== Mus musculus Rasgrp4, RAS guanyl-releasing protein 4 ==

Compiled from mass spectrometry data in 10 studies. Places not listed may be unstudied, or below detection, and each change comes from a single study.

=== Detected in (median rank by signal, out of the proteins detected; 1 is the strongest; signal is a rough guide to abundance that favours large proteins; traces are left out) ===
* blood myeloid cells — no. 1800 of 6000 (1 study)
* bone marrow neutrophils — no. 1800 of 4200 (1 study)
* lung neutrophils — no. 2500 of 4200 (1 study)
* pelvis — no. 3000 of 6100 (1 study)
* spinal cord macrophages — no. 4100 of 8400 (1 study)
* MutuDC cells — no. 3700 of 6400 (1 study)
* femur — no. 3700 of 6200 (1 study)
* mast cells — no. 4500 of 6600 (1 study)
* bone marrow inflammatory monocytes — no. 4600 of 6700 (1 study)
* CD8+ T cells — no. 5200 of 7700 (1 study)

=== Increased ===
* decellularized extracellular matrix of colon from mice; DSS colitis day 10 vs healthy: 2.3-fold (n=5)

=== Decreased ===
* cultured primary mouse mast cells; IgE and IL-4 vs untreated: 1.6-fold (n=4)
* cultured primary mouse mast cells; IL-4 and IL-33 vs untreated: 1.7-fold (n=4)
* cultured primary mouse mast cells; IgE, IL-4 and IL-33 vs untreated: 1.5-fold (n=4)
* MutuDC dendritic cell line from mouse; CpG vs mock: 3.2-fold (n=3)